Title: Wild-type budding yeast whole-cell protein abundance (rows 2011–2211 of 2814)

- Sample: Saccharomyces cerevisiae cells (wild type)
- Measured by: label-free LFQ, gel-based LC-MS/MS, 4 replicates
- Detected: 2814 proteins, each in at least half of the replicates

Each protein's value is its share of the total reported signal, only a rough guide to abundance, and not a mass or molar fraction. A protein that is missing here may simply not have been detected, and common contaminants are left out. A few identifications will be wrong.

NAP1-binding protein 2 (NBP2): 14 ppm; Histone acetyltransferase type B subunit 2 (HAT2): 14 ppm; Protein MLP2 (MLP2): 14 ppm; Iron transporter SMF3 (SMF3): 14 ppm; Iron transport multicopper oxidase FET5 (FET5): 14 ppm; GTPase-activating protein GYP2 (MDR1): 14 ppm; Endoplasmic reticulum membrane protein complex subunit 10 (EMC10): 14 ppm; DNA ligase 1 (CDC9): 14 ppm; SWI5-dependent HO expression protein 4 (SHE4): 14 ppm; Cell wall mannoprotein PST1 (PST1): 14 ppm.
2-acyl-1-lysophosphatidylinositol acyltransferase (CST26): 14 ppm; Vacuolar-sorting protein SNF7 (SNF7): 14 ppm; Protein SCO1, mitochondrial (SCO1): 14 ppm; Histone-lysine N-methyltransferase SET5 (SET5): 14 ppm; OTU domain-containing protein 2 (OTU2): 14 ppm; Mitochondrial fission 1 protein (FIS1): 14 ppm; Large ribosomal subunit protein uL13m (MRPL23): 14 ppm; ADP-ribosylation factor-binding protein GGA1 (GGA1): 14 ppm; Putative uncharacterized protein YHR045W (YHR045W): 14 ppm; Glyoxylate reductase 1 (GOR1): 14 ppm.
Histone deacetylase HDA1 (HDA1): 14 ppm; ATP-dependent permease MDL2, mitochondrial (MDL2): 14 ppm; Large ribosomal subunit protein bL28m (MRPL24): 14 ppm; RNA polymerase II subunit A C-terminal domain phosphatase (FCP1): 14 ppm; Vacuolar protein sorting-associated protein 35 (VPS35): 13 ppm; LSM complex subunit LSM3 (LSM3): 13 ppm; Guanine nucleotide-binding protein subunit beta (STE4): 13 ppm; 60S ribosome subunit biogenesis protein NOP8 (NOP8): 13 ppm; Vacuolar protein sorting-associated protein 53 (VPS53): 13 ppm; Cytochrome b-c1 complex subunit 6, mitochondrial (QCR6): 13 ppm.
Kelch repeat-containing protein 3 (KEL3): 13 ppm; Protein PSP1 (PSP1): 13 ppm; Serine/threonine-protein kinase PSK1 (PSK1): 13 ppm; Auxilin-like clathrin uncoating factor SWA2 (SWA2): 13 ppm; Mannosyltransferase KTR6 (KTR6): 13 ppm; Mitochondrial protein import protein ZIM17 (ZIM17): 13 ppm; Superkiller protein 7 (SKI7): 13 ppm; General transcription and DNA repair factor IIH subunit TFB2 (TFB2): 13 ppm; DNA-directed RNA polymerase III subunit RPC9 (RPC17): 13 ppm; Chromatin structure-remodeling complex subunit SFH1 (SFH1): 13 ppm.
Protein SST2 (SST2): 13 ppm; CWF19-like protein DRN1 (DRN1): 13 ppm; RNA-binding protein VTS1 (VTS1): 13 ppm; Malonyl CoA-acyl carrier protein transacylase, mitochondrial (MCT1): 13 ppm; Transcriptional regulatory protein RXT2 (RXT2): 13 ppm; Recyclin-1 (RCY1): 13 ppm; Phosphatidylserine decarboxylase proenzyme 1, mitochondrial (PSD1): 13 ppm; Mediator of RNA polymerase II transcription subunit 20 (SRB2): 13 ppm; Aspartic proteinase MKC7 (MKC7): 13 ppm; U3 small nucleolar ribonucleoprotein protein IMP3 (IMP3): 13 ppm.
Polyamine transporter 3 (TPO3): 13 ppm; Biotin synthase, mitochondrial (BIO2): 13 ppm; Putative glutamine amidotransferase YLR126C (YLR126C): 13 ppm; Phosducin-like protein 1 (PLP1): 13 ppm; Mitochondrial inner membrane protein OXA1 (OXA1): 13 ppm; Uncharacterized vacuolar membrane protein YNL115C (YNL115C): 13 ppm; Non-SCF-type F-box protein ROY1 (ROY1): 13 ppm; Glycerol-3-phosphate O-acyltransferase 1 (SCT1): 13 ppm; Family of serine hydrolases 3 (FSH3): 13 ppm; Riboflavin kinase (FMN1): 13 ppm.
4-hydroxybenzoate polyprenyltransferase, mitochondrial (COQ2): 13 ppm; Vacuolar ATPase assembly protein VMA22 (VMA22): 13 ppm; Monothiol glutaredoxin-6 (GRX6): 13 ppm; Exocyst complex component SEC10 (SEC10): 13 ppm; Small ribosomal subunit protein uS3m (VAR1): 13 ppm; Uncharacterized protein YKL063C (YKL063C): 13 ppm; 26S proteasome regulatory subunit RPN14 (RPN14): 13 ppm; Non-histone chromosomal protein 6A (NHP6A): 13 ppm; Ubiquinone biosynthesis protein COQ9, mitochondrial (COQ9): 13 ppm; ERAD-associated E3 ubiquitin-protein ligase component HRD3 (HRD3): 13 ppm.
Nucleoporin ASM4 (ASM4): 13 ppm; Small ribosomal subunit protein bS16m (MRPS16): 13 ppm; Dehydrodolichyl diphosphate synthase complex subunit NUS1 (NUS1): 13 ppm; BolA-like protein 1 (BOL1): 13 ppm; Uncharacterized ABC transporter ATP-binding protein YDR061W (YDR061W): 13 ppm; Protein kinase C-like 1 (PKC1): 13 ppm; Nucleoporin POM34 (POM34): 13 ppm; COMPASS component SWD2 (SWD2): 13 ppm; Activator of stress genes 1 (ASG1): 13 ppm; Small ribosomal subunit protein uS5m (MRPS5): 13 ppm.
Transcription initiation factor IIE subunit alpha (TFA1): 13 ppm; RNA annealing protein YRA2 (YRA2): 12 ppm; ARF guanine-nucleotide exchange factor 1 (GEA1): 12 ppm; Low-affinity phosphate transporter PHO90 (PHO90): 12 ppm; Myosin light chain 2 (MLC2): 12 ppm; CTD kinase subunit alpha (CTK1): 12 ppm; Phospholipid-transporting ATPase DNF2 (DNF2): 12 ppm; RNA polymerase II transcription factor B subunit 3 (TFB3): 12 ppm; Small ribosomal subunit protein uS7m (RSM7): 12 ppm; NAD-dependent protein deacetylase HST2 (HST2): 12 ppm.
Putative endoplasmic reticulum mannosidase MNL2 (MNL2): 12 ppm; Probable secreted beta-glucosidase UTH1 (UTH1): 12 ppm; Myosin-1 (MYO1): 12 ppm; tRNA (carboxymethyluridine(34)-5-O)-methyltransferase (TRM9): 12 ppm; Coupling of ubiquitin conjugation to ER degradation protein 1 (CUE1): 12 ppm; NAD(+) kinase (UTR1): 12 ppm; SAGA complex subunit SPT7 (SPT7): 12 ppm; Type 2A phosphatase-associated protein 42 (TAP42): 12 ppm; Putative nitroreductase HBN1 (HBN1): 12 ppm; Peptidyl-tRNA hydrolase 2 (PTH2): 12 ppm.
NAD-dependent histone deacetylase SIR2 (SIR2): 12 ppm; UBX domain-containing protein 3 (UBX3): 12 ppm; Cytochrome b-c1 complex subunit 8, mitochondrial (QCR8): 12 ppm; Cytoplasmic tRNA 2-thiolation protein 2 (NCS2): 12 ppm; tRNA threonylcarbamoyladenosine dehydratase 1 (TCD1): 12 ppm; mRNA export factor GLE2 (GLE2): 12 ppm; Protein MUK1 (MUK1): 12 ppm; Mitochondrial import inner membrane translocase subunit TIM23 (TIM23): 12 ppm; Putative pyridoxal kinase BUD17 (BUD17): 12 ppm; Protein FMP42 (FMP42): 12 ppm.
Bud emergence protein 1 (BEM1): 12 ppm; Probable thioesterase YBR096W (YBR096W): 12 ppm; Exosome complex component RRP40 (RRP40): 12 ppm; Protein transport protein YIF1 (YIF1): 12 ppm; Chromatin-remodeling complex subunit IES6 (IES6): 12 ppm; Anion/proton exchange transporter GEF1 (GEF1): 12 ppm; Suppressor of disruption of TFIIS (SDT1): 12 ppm; DNA-directed RNA polymerase, mitochondrial (RPO41): 12 ppm; 3-ketodihydrosphingosine reductase TSC10 (TSC10): 12 ppm; ER-derived vesicles protein ERV41 (ERV41): 12 ppm.
THO complex subunit MFT1 (MFT1): 12 ppm; Vacuolar v-SNARE NYV1 (NYV1): 12 ppm; Large ribosomal subunit protein uL5m (MRPL7): 12 ppm; Mitochondrial dicarboxylate transporter (DIC1): 12 ppm; [PSI+] inducibility protein 3 (PIN3): 12 ppm; SWR1-complex protein 5 (SWC5): 12 ppm; Kynurenine 3-monooxygenase (BNA4): 12 ppm; Mitochondrial pyruvate carrier 1 (MPC1): 12 ppm; EKC/KEOPS complex subunit CGI121 (CGI121): 12 ppm; Uncharacterized protein YGR266W (YGR266W): 12 ppm.
Transcriptional regulator MIT1 (MIT1): 12 ppm; Hexaprenyl pyrophosphate synthase, mitochondrial (COQ1): 12 ppm; Protein SHQ1 (SHQ1): 12 ppm; Large ribosomal subunit protein mL67 (MHR1): 12 ppm; RNA-binding protein RMD9, mitochondrial (RMD9): 12 ppm; Small ribosomal subunit protein mS33 (RSM27): 11 ppm; Serine/threonine-protein kinase CBK1 (CBK1): 11 ppm; Fructose-2,6-bisphosphatase (FBP26): 11 ppm; cAMP-dependent protein kinase type 2 (TPK2): 11 ppm; 6-phosphogluconolactonase-like protein 1 (SOL1): 11 ppm.
Cell division control protein 1 (CDC1): 11 ppm; Sorting assembly machinery 50 kDa subunit (SAM50): 11 ppm; Pre-mRNA-processing factor 31 (PRP31): 11 ppm; Exosome complex component SKI6 (SKI6): 11 ppm; Exosome complex component RRP4 (RRP4): 11 ppm; Exocyst complex component SEC3 (SEC3): 11 ppm; Altered inheritance of mitochondria protein 18, mitochondrial (AIM18): 11 ppm; Probable prephenate dehydratase (PHA2): 11 ppm; Protein MLF3 (MLF3): 11 ppm; 6-phosphogluconolactonase 4 (SOL4): 11 ppm.
Protein LDB19 (LDB19): 11 ppm; Ribosome biogenesis protein UTP30 (UTP30): 11 ppm; Barrierpepsin (BAR1): 11 ppm; Trafficking protein particle complex subunit 23 (TRS23): 11 ppm; Helicase SEN1 (SEN1): 11 ppm; Nucleoporin NUP49/NSP49 (NUP49): 11 ppm; Altered inheritance of mitochondria protein 21 (AIM21): 11 ppm; Large ribosomal subunit protein bL27m (MRP7): 11 ppm; DNA polymerase delta catalytic subunit (POL3): 11 ppm; Lysophospholipase NTE1 (NTE1): 11 ppm.
Structural maintenance of chromosomes protein 2 (SMC2): 11 ppm; ATP-dependent helicase ULS1 (ULS1): 11 ppm; Transposon Ty1-OL Gag-Pol polyprotein (TY1B-OL): 11 ppm; Increased recombination centers protein 22 (IRC22): 11 ppm; LSM complex subunit LSM6 (LSM6): 11 ppm; Protein DOS2 (DOS2): 11 ppm; Vacuolar protein sorting-associated protein 68 (VPS68): 11 ppm; Putative guanine nucleotide-exchange factor SED4 (SED4): 11 ppm; Autophagy-related protein 33 (ATG33): 11 ppm; Mitochondrial division protein 1 (MDV1): 11 ppm.
Assembly-complementing factor 4 (ACF4): 11 ppm; DBF2 kinase activator protein MOB1 (MOB1): 11 ppm; rRNA biogenesis protein RRP36 (RRP36): 11 ppm; GTP-binding protein YPT10 (YPT10): 11 ppm; 3-methyl-2-oxobutanoate hydroxymethyltransferase (ECM31): 11 ppm; Vacuolar morphogenesis protein 7 (VAM7): 11 ppm; Valine/tyrosine/tryptophan amino-acid permease 1 (TAT1): 11 ppm; tRNA(His) guanylyltransferase (THG1): 11 ppm; GTP-binding protein GTR2 (GTR2): 10 ppm; Ubiquitin thioesterase OTU1 (OTU1): 10 ppm.
Large ribosomal subunit protein mL58 (MRPL20): 10 ppm; ISWI chromatin-remodeling complex ATPase ISW2 (ISW2): 10 ppm; Thymidylate kinase (CDC8): 10 ppm; Protein ECM21 (ECM21): 10 ppm; Atypical kinase COQ8, mitochondrial (COQ8): 10 ppm; RNA exonuclease 4 (REX4): 10 ppm; Glutamine sensor PIB2 (PIB2): 10 ppm; rRNA-processing protein FCF1 (FCF1): 10 ppm; Sorting nexin-3 (SNX3): 10 ppm; Protein FAF1 (FAF1): 10 ppm.
ER-derived vesicles protein ERV29 (ERV29): 10 ppm; Cullin-8 (RTT101): 10 ppm; Cytochrome c oxidase subunit 13, mitochondrial (COX13): 10 ppm; N-alpha-acetyltransferase 30 (MAK3): 10 ppm; Signal peptidase complex subunit 3 (SPC3): 10 ppm; Protein SLM4 (SLM4): 10 ppm; Transcription initiation factor TFIID subunit 11 (TAF11): 10 ppm; Protein farnesyltransferase subunit beta (RAM1): 10 ppm; Bifunctional protein RIB2 (RIB2): 10 ppm; GTPase-activating protein GYP7 (GYP7): 10 ppm.
Intermediate cleaving peptidase 55 (ICP55): 10 ppm.